## Rhizobium favelukesii purM – Phosphoribosylformylglycinamidine cyclo-ligase [W6REL5]

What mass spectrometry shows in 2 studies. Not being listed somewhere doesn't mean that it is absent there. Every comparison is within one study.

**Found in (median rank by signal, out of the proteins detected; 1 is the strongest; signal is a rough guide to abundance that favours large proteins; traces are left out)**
cultured cells; #950 of 3300 (1 study)

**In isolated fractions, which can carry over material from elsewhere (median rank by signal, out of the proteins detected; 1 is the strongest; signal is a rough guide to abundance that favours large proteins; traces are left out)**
cultured cells, cytosol; #280 of 1800 (1 study)
cultured cells, membranes; #420 of 2800 (1 study)